## Protein content of terminal ileum biopsies from children with and without ulcerative colitis (1 to 253 of 1522)

Mucosal biopsies were taken from the terminal ileum of treatment-naïve children, some diagnosed with ulcerative colitis and some without it. Proteins were extracted and measured by label-free mass spectrometry. Ulcerative colitis is an inflammatory bowel disease that mainly affects the colon, so the terminal ileum is usually clinically unaffected.

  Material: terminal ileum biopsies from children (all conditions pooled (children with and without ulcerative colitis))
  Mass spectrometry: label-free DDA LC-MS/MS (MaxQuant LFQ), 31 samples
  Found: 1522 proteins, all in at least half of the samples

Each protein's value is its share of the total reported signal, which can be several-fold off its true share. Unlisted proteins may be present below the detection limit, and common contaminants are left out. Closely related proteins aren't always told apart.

symbol,protein,abundance (%),seen in
ACTG1,"Actin, cytoplasmic 2",7,31/31
ALB,Albumin,5.3,31/31
H2BC12/H2BC12L,Histone H2B type 1-K,3.4,31/31
H4C1,Histone H4,3.4,31/31
KRT8,"Keratin, type II cytoskeletal 8",2.8,31/31
H3C15/H3-4/H3C1/…,Histone H3.2,2,31/31
CLCA1,Calcium-activated chloride channel regulator 1,1.9,31/31
HBA1,Hemoglobin subunit alpha,1.7,31/31
HBB,Hemoglobin subunit beta,1.7,31/31
FCGBP,IgGFc-binding protein,1.6,31/31
COL6A3,Collagen alpha-3(VI) chain,1.2,31/31
VIM,Vimentin,1.2,31/31
ALDOB,Fructose-bisphosphate aldolase B,1.1,31/31
MUC2,Mucin-2,0.99,31/31
KRT19,"Keratin, type I cytoskeletal 19",0.96,31/31
H2AC14/H2AC12/H2AJ/…,Histone H2A type 1-J,0.9,31/31
KRT20,"Keratin, type I cytoskeletal 20",0.83,31/31
FABP6,Gastrotropin,0.83,31/31
H1-4,Histone H1.4,0.77,31/31
ENO1,Alpha-enolase,0.77,31/31
ANXA2/ANXA2P2,Annexin A2,0.75,31/31
MYH9,Myosin-9,0.72,31/31
TPI1,Triosephosphate isomerase,0.67,31/31
GAPDH,Glyceraldehyde-3-phosphate dehydrogenase,0.66,31/31
FLNA,Filamin-A,0.62,31/31
VIL1,Villin-1,0.55,31/31
EEF1A1P5/EEF1A1,Putative elongation factor 1-alpha-like 3,0.49,31/31
GSTA1,Glutathione S-transferase A1,0.46,31/31
LGALS4,Galectin-4,0.46,31/31
ATP5F1A,"ATP synthase F(1) complex subunit alpha, mitochondrial",0.45,31/31
ATP1A1,Sodium/potassium-transporting ATPase subunit alpha-1,0.44,31/31
YWHAZ,14-3-3 protein zeta/delta,0.44,31/31
PGK1,Phosphoglycerate kinase 1,0.43,31/31
SLC25A5,ADP/ATP translocase 2,0.42,31/31
ANPEP,Aminopeptidase N,0.41,31/31
KRT18,"Keratin, type I cytoskeletal 18",0.41,31/31
IGHG1,Immunoglobulin heavy constant gamma 1,0.41,31/31
PRDX1,Peroxiredoxin-1,0.39,31/31
HSPA8,Heat shock cognate 71 kDa protein,0.38,31/31
LMNA,Prelamin-A/C,0.38,31/31
CFL1,Cofilin-1,0.38,31/31
LDHA,L-lactate dehydrogenase A chain,0.37,31/31
ATP5F1B,"ATP synthase F(1) complex subunit beta, mitochondrial",0.37,31/31
IGHA1,Immunoglobulin heavy constant alpha 1,0.36,31/31
FBN1,Fibrillin-1,0.35,31/31
HSP90B1,Endoplasmin,0.34,31/31
HSPD1,"60 kDa heat shock protein, mitochondrial",0.33,31/31
COL1A2,Collagen alpha-2(I) chain,0.32,31/31
AGR2,Anterior gradient protein 2 homolog,0.31,31/31
PDIA3,Protein disulfide-isomerase A3,0.31,31/31
PLEC,Plectin,0.31,31/31
IGKC,Immunoglobulin kappa constant,0.3,31/31
P4HB,Protein disulfide-isomerase,0.3,31/31
TUBA1B/TUBA1A/TUBA1C/…,Tubulin alpha-1B chain,0.3,31/31
ALDOA,Fructose-bisphosphate aldolase A,0.3,31/31
HNRNPA2B1,Heterogeneous nuclear ribonucleoproteins A2/B1,0.3,31/31
TUBB4B/TUBB4A,Tubulin beta-4B chain,0.28,31/31
ACTN4,Alpha-actinin-4,0.28,31/31
S100A6,Protein S100-A6,0.28,31/31
MSN,Moesin,0.28,31/31
PPIA,Peptidyl-prolyl cis-trans isomerase A,0.27,31/31
COL1A1,Collagen alpha-1(I) chain,0.27,31/31
HSPA5,Endoplasmic reticulum chaperone BiP,0.27,31/31
COL6A2,Collagen alpha-2(VI) chain,0.27,31/31
COL6A1,Collagen alpha-1(VI) chain,0.26,31/31
EPX,Eosinophil peroxidase,0.26,31/31
EZR,Ezrin,0.26,31/31
HADHA,"Trifunctional enzyme subunit alpha, mitochondrial",0.25,31/31
MAOA,Amine oxidase [flavin-containing] A,0.25,31/31
CPS1,"Carbamoyl-phosphate synthase [ammonia], mitochondrial",0.25,31/31
MYH14,Myosin-14,0.25,31/31
EEF2,Elongation factor 2,0.24,31/31
LGALS1,Galectin-1,0.24,31/31
MDH2,"Malate dehydrogenase, mitochondrial",0.24,31/31
FABP2,"Fatty acid-binding protein, intestinal",0.24,31/31
PCK2,"Phosphoenolpyruvate carboxykinase [GTP], mitochondrial",0.23,31/31
H1-5,Histone H1.5,0.22,31/31
ANXA4,Annexin A4,0.22,31/31
FLNB,Filamin-B,0.22,31/31
TKFC,Triokinase/FMN cyclase,0.21,31/31
PEBP1,Phosphatidylethanolamine-binding protein 1,0.21,31/31
MYH11,Myosin-11,0.21,31/31
GSN,Gelsolin,0.21,31/31
MTTP,Microsomal triglyceride transfer protein large subunit,0.21,31/31
PKM,Pyruvate kinase PKM,0.2,31/31
HSP90AB1,Heat shock protein HSP 90-beta,0.2,31/31
FABP1,"Fatty acid-binding protein, liver",0.2,31/31
IGLC3/IGLC2,Immunoglobulin lambda constant 3,0.2,31/31
CALM3/CALM2/CALM1,Calmodulin-3,0.19,31/31
MYL6,Myosin light polypeptide 6,0.19,31/31
GSTP1,Glutathione S-transferase P,0.19,31/31
MDH1,"Malate dehydrogenase, cytoplasmic",0.19,31/31
CNDP2,Cytosolic non-specific dipeptidase,0.19,31/31
LGALS3,Galectin-3,0.18,31/31
TLN1,Talin-1,0.18,31/31
TPM3,Tropomyosin alpha-3 chain,0.18,31/31
MT1G,Metallothionein-1G,0.18,31/31
TF,Serotransferrin,0.18,31/31
ACSL5,Long-chain-fatty-acid--CoA ligase 5,0.17,31/31
HSP90AA1,Heat shock protein HSP 90-alpha,0.17,31/31
ALDH2,"Aldehyde dehydrogenase, mitochondrial",0.17,31/31
CBR1,Carbonyl reductase [NADPH] 1,0.16,31/31
ACTC1/ACTA1,"Actin, alpha cardiac muscle 1",0.16,31/31
CLTC,Clathrin heavy chain 1,0.16,31/31
CLIC1,Chloride intracellular channel protein 1,0.16,31/31
HNRNPU,Heterogeneous nuclear ribonucleoprotein U,0.16,31/31
HSPA1B/HSPA1A,Heat shock 70 kDa protein 1B,0.16,31/31
PSME2,Proteasome activator complex subunit 2,0.15,31/31
LASP1,LIM and SH3 domain protein 1,0.15,31/31
HNRNPC,Heterogeneous nuclear ribonucleoproteins C1/C2,0.15,31/31
HNRNPM,Heterogeneous nuclear ribonucleoprotein M,0.14,31/31
TAGLN2,Transgelin-2,0.14,31/31
TKT,Transketolase,0.14,31/31
DSP,Desmoplakin,0.14,31/31
CAP1,Adenylyl cyclase-associated protein 1,0.14,31/31
HADH,"Hydroxyacyl-coenzyme A dehydrogenase, mitochondrial",0.14,31/31
H1-0,Histone H1.0,0.13,31/31
PFN1,Profilin-1,0.13,31/31
LCP1,Plastin-2,0.13,31/31
CORO1A,Coronin-1A,0.13,31/31
PLS1,Plastin-1,0.13,31/31
VCL,Vinculin,0.13,31/31
COX5A,"Cytochrome c oxidase subunit 5A, mitochondrial",0.12,31/31
ANXA6,Annexin A6,0.12,31/31
ACAA2,"3-ketoacyl-CoA thiolase, mitochondrial",0.12,31/31
RAC2,Ras-related C3 botulinum toxin substrate 2,0.12,31/31
HMGB1/HMGB1P1,High mobility group protein B1,0.12,31/31
PPIB,Peptidyl-prolyl cis-trans isomerase B,0.12,31/31
SLC25A3,Solute carrier family 25 member 3,0.12,31/31
GPI,Glucose-6-phosphate isomerase,0.12,31/31
ALDH1A1,Aldehyde dehydrogenase 1A1,0.12,31/31
HADHB,"Trifunctional enzyme subunit beta, mitochondrial",0.12,31/31
AKR1B10,Aldo-keto reductase family 1 member B10,0.12,31/31
PRDX2,Peroxiredoxin-2,0.12,31/31
AKR1A1,Aldo-keto reductase family 1 member A1,0.12,31/31
DES,Desmin,0.11,31/31
EEF1G,Elongation factor 1-gamma,0.11,31/31
PRG2,Bone marrow proteoglycan,0.11,30/31
RPLP2,Large ribosomal subunit protein P2,0.11,24/31
MT-CO2,Cytochrome c oxidase subunit 2,0.11,31/31
HNRNPK,Heterogeneous nuclear ribonucleoprotein K,0.11,31/31
COX5B,"Cytochrome c oxidase subunit 5B, mitochondrial",0.11,31/31
PCBP1,Poly(rC)-binding protein 1,0.11,31/31
RPS2,Small ribosomal subunit protein uS5,0.11,31/31
SERPINA1,Alpha-1-antitrypsin,0.11,31/31
LMNB1,Lamin-B1,0.11,31/31
VDAC1,Non-selective voltage-gated ion channel VDAC1,0.11,31/31
PHB1,Prohibitin 1,0.1,31/31
ACO2,"Aconitate hydratase, mitochondrial",0.1,31/31
TGFBI,Transforming growth factor-beta-induced protein ig-h3,0.1,31/31
PDIA4,Protein disulfide-isomerase A4,0.1,31/31
SUCLG2,"Succinate--CoA ligase [GDP-forming] subunit beta, mitochondrial",0.1,31/31
SPTBN1,"Spectrin beta chain, non-erythrocytic 1",0.1,31/31
RAB1A,Ras-related protein Rab-1A,0.1,31/31
MYO1A,Unconventional myosin-Ia,0.099,31/31
SI,"Sucrase-isomaltase, intestinal",0.099,31/31
ANXA5,Annexin A5,0.099,31/31
TALDO1,Transaldolase,0.098,31/31
DCN,Decorin,0.098,31/31
HSPG2,Basement membrane-specific heparan sulfate proteoglycan core protein,0.098,31/31
MVP,Major vault protein,0.098,31/31
CALR,Calreticulin,0.097,31/31
NHERF1,Na(+)/H(+) exchange regulatory cofactor NHE-RF1,0.097,31/31
RPS3A,Small ribosomal subunit protein eS1,0.096,31/31
HSPA9,"Stress-70 protein, mitochondrial",0.096,31/31
TAGLN,Transgelin,0.096,31/31
APOA1,Apolipoprotein A-I,0.096,31/31
PEPD,Xaa-Pro dipeptidase,0.095,31/31
WDR1,WD repeat-containing protein 1,0.095,31/31
RRBP1,Ribosome-binding protein 1,0.094,31/31
RNASE3,Eosinophil cationic protein,0.093,30/31
DYNC1H1,Cytoplasmic dynein 1 heavy chain 1,0.092,31/31
IDH2,"Isocitrate dehydrogenase [NADP], mitochondrial",0.092,31/31
HSPE1,"10 kDa heat shock protein, mitochondrial",0.092,31/31
SUCLG1,"Succinate--CoA ligase [ADP/GDP-forming] subunit alpha, mitochondrial",0.091,31/31
PDIA6,Protein disulfide-isomerase A6,0.09,31/31
YWHAE,14-3-3 protein epsilon,0.089,31/31
CS,"Citrate synthase, mitochondrial",0.088,31/31
FBP1,"Fructose-1,6-bisphosphatase 1",0.087,30/31
CPA3,Mast cell carboxypeptidase A,0.087,31/31
RPL4,Large ribosomal subunit protein uL4,0.087,31/31
RPN1,Dolichyl-diphosphooligosaccharide--protein glycosyltransferase subunit 1,0.087,31/31
CES2,Cocaine esterase,0.086,30/31
VCP,Transitional endoplasmic reticulum ATPase,0.086,31/31
HP/HPR,Haptoglobin,0.086,31/31
UGT2B17/UGT2B15,UDP-glucuronosyltransferase 2B17,0.085,29/31
TUBB,Tubulin beta chain,0.085,29/31
MAOB,Amine oxidase [flavin-containing] B,0.084,31/31
REG3A,Regenerating islet-derived protein 3-alpha,0.084,31/31
UQCRC1,"Cytochrome b-c1 complex subunit 1, mitochondrial",0.084,31/31
TUFM,"Elongation factor Tu, mitochondrial",0.084,31/31
PSME1,Proteasome activator complex subunit 1,0.083,31/31
ENPEP,Glutamyl aminopeptidase,0.083,31/31
AHNAK,Neuroblast differentiation-associated protein AHNAK,0.082,31/31
ATP5PO,"ATP synthase peripheral stalk subunit OSCP, mitochondrial",0.082,31/31
DPP4,Dipeptidyl peptidase 4,0.082,31/31
GDI2,Rab GDP dissociation inhibitor beta,0.082,31/31
ANXA1,Annexin A1,0.081,31/31
YWHAB,14-3-3 protein beta/alpha,0.08,31/31
ADH1B,All-trans-retinol dehydrogenase [NAD(+)] ADH1B,0.08,31/31
HSPB1,Heat shock protein beta-1,0.08,31/31
NCL,Nucleolin,0.08,31/31
ECH1,"Delta(3,5)-Delta(2,4)-dienoyl-CoA isomerase, mitochondrial",0.079,31/31
ETHE1,"Persulfide dioxygenase ETHE1, mitochondrial",0.078,31/31
GNB2,Guanine nucleotide-binding protein G(I)/G(S)/G(T) subunit beta-2,0.078,31/31
IDH1,Isocitrate dehydrogenase [NADP] cytoplasmic,0.077,31/31
ACADVL,"Very long-chain specific acyl-CoA dehydrogenase, mitochondrial",0.077,31/31
UQCRC2,"Cytochrome b-c1 complex subunit 2, mitochondrial",0.076,31/31
UBA1,Ubiquitin-like modifier-activating enzyme 1,0.076,31/31
TGM2,Protein-glutamine gamma-glutamyltransferase 2,0.076,31/31
EPCAM,Epithelial cell adhesion molecule,0.076,31/31
CTSD,Cathepsin D,0.075,31/31
RPL3,Large ribosomal subunit protein uL3,0.075,31/31
PRG3,Proteoglycan 3,0.074,31/31
COX6C,Cytochrome c oxidase subunit 6C,0.074,31/31
PHB2,Prohibitin-2,0.074,31/31
RPL7A,Large ribosomal subunit protein eL8,0.074,31/31
OAT,"Ornithine aminotransferase, mitochondrial",0.073,30/31
PDLIM1,PDZ and LIM domain protein 1,0.072,31/31
HNRNPA1/HNRNPA1L3,Heterogeneous nuclear ribonucleoprotein A1,0.072,31/31
PGAM1/PGAM2,Phosphoglycerate mutase 1,0.072,31/31
RPSA,Small ribosomal subunit protein uS2,0.07,31/31
NPM1,Nucleophosmin,0.07,31/31
S100A11,Protein S100-A11,0.07,31/31
ATP5PB,"ATP synthase peripheral stalk subunit b, mitochondrial",0.069,31/31
SCIN,Scinderin,0.069,31/31
DEFA6,Defensin-6,0.068,31/31
SULT1A1/SULT1A2,Sulfotransferase 1A1,0.068,31/31
SELENBP1,Methanethiol oxidase,0.068,31/31
SPTAN1,"Spectrin alpha chain, non-erythrocytic 1",0.068,31/31
GLUD1/GLUD2,"Glutamate dehydrogenase 1, mitochondrial",0.068,31/31
GPD1,"Glycerol-3-phosphate dehydrogenase [NAD(+)], cytoplasmic",0.067,31/31
LUM,Lumican,0.066,31/31
RPL13A,Large ribosomal subunit protein uL13,0.066,31/31
CTNNA1,Catenin alpha-1,0.066,31/31
SERPINB1,Leukocyte elastase inhibitor,0.065,31/31
APOA4,Apolipoprotein A-IV,0.065,31/31
H2BC11,Histone H2B type 1-J,0.064,27/31
RPS5,Small ribosomal subunit protein uS7,0.064,31/31
SRI,Sorcin,0.064,31/31
IQGAP1,Ras GTPase-activating-like protein IQGAP1,0.064,31/31
CKMT1A,"Creatine kinase U-type, mitochondrial",0.063,31/31
SDHA,"Succinate dehydrogenase [ubiquinone] flavoprotein subunit, mitochondrial",0.062,31/31
SFPQ,"Splicing factor, proline- and glutamine-rich",0.062,31/31
RPL18,Large ribosomal subunit protein eL18,0.062,31/31
RPL12,Large ribosomal subunit protein uL11,0.062,31/31
RACK1,Small ribosomal subunit protein RACK1,0.061,31/31
ARPC1B,Actin-related protein 2/3 complex subunit 1B,0.061,31/31
H1-2,Histone H1.2,0.061,31/31
ERP29,Endoplasmic reticulum resident protein 29,0.06,31/31
LAP3,Cytosol aminopeptidase,0.06,31/31
ATP1B1,Sodium/potassium-transporting ATPase subunit beta-1,0.06,30/31
REG4,Regenerating islet-derived protein 4,0.06,30/31

Intestinal epithelial markers rank high, including keratins 8, 19 and 20 and villin-1, along with the ileal bile acid-binding protein gastrotropin (FABP6). Goblet-cell mucus components (MUC2, FCGBP, CLCA1) are also prominent. Albumin and haemoglobin near the top reflect blood and interstitial fluid held in the biopsy.